== Os01g0958200 (non-specific serine/threonine protein kinase) in Oryza sativa ==

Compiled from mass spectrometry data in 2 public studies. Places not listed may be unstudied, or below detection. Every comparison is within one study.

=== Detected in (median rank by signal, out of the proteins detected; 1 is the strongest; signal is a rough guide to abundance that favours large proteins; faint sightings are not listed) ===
seed | no. 1000 of 6000 (1 study)

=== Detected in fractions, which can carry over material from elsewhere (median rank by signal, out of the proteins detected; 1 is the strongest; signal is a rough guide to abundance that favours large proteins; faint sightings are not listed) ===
mature grain, starch granules | no. 340 of 1200 (1 study)

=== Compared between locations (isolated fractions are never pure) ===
Oryza sativa | seed vs leaf | 25x higher (n=3)